**Protein changes between day 14 and day 8 of cardiac differentiation in healthy human iPSC lines**

Induced pluripotent stem cells from healthy donors were differentiated in culture toward cardiomyocytes and sampled on day 8 and day 14, so the comparison follows the progression from early cardiac cells toward more developed cardiomyocytes. Whole-cell lysates were measured by label-free mass spectrometry. These lines are the healthy reference in a study of hypoplastic left heart syndrome.

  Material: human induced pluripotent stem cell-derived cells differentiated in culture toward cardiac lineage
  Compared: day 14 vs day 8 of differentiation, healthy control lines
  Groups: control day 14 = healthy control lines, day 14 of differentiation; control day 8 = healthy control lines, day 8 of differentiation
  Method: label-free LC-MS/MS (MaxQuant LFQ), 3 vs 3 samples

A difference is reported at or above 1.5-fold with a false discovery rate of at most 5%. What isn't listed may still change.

Of 6474 proteins tested, 1 was higher and none lower in “control day 14” than in “control day 8”.

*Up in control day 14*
SORBS2 (Sorbin and SH3 domain-containing protein 2): 14x, 3/3 agree, q=0.0001.

SORBS2, an adaptor protein associated with the cardiomyocyte intercalated disc and Z-disc, rises strongly between the two time points, in line with ongoing cardiomyocyte maturation.